Transcription factor E2F7 (E2f7), Mus musculus [Q6S7F2]

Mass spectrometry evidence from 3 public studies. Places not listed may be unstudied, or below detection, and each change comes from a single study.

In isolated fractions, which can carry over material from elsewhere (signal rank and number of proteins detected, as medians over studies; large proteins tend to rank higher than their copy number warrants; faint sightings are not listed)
embryonic stem cells, chromatin; rank 1200 of 7900 (1 study)

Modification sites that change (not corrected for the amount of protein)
S427 phosphorylation (Q6S7F2): Ybx1 shRNA knockdown vs non-targeting shRNA, in mouse Ba/F3 pro-B cells expressing JAK2 V617F: 1.5-fold lower (n=4)
S641 phosphorylation (Q6S7F2): HBSS starvation (1 h) vs fed DMEM, in ULK1-re-expressing cells, in ULK1/ULK2 double knockout mouse embryonic fibroblasts: 1.7-fold lower (n=5)
S96 phosphorylation (Q6S7F2): HBSS starvation (1 h) vs fed DMEM, in ULK1-re-expressing cells, in ULK1/ULK2 double knockout mouse embryonic fibroblasts: 5-fold lower (n=5)
T61 phosphorylation (Q6S7F2): HBSS starvation (1 h) vs fed DMEM, in ULK1-re-expressing cells, in ULK1/ULK2 double knockout mouse embryonic fibroblasts: 5-fold lower (n=5)